## CENP-V/GFA domain-containing protein (PA2706), Pseudomonas aeruginosa

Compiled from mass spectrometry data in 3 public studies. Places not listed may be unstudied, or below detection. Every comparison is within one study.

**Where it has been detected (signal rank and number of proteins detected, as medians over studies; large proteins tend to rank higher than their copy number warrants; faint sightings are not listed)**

  cultured cells | no. 2100 of 4000 (2 studies, 1600 to 2600)

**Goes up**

  Pseudomonas aeruginosa cultured in LB medium to early stationary phase; oxaborole-resistant mutant 5 vs wild type: quantified only in Mutant 5 (n=4)
  Pseudomonas aeruginosa cultured in LB medium to early stationary phase; oxaborole-resistant mutant 7 vs wild type: quantified only in Mutant 7 (n=4)
  Pseudomonas aeruginosa cultured in LB medium to early stationary phase; oxaborole-resistant mutant 10 vs wild type: quantified only in Mutant 10 (n=4)
  Pseudomonas aeruginosa cultured in LB medium to early stationary phase; oxaborole-resistant mutant 11 vs wild type: quantified only in Mutant 11 (n=4)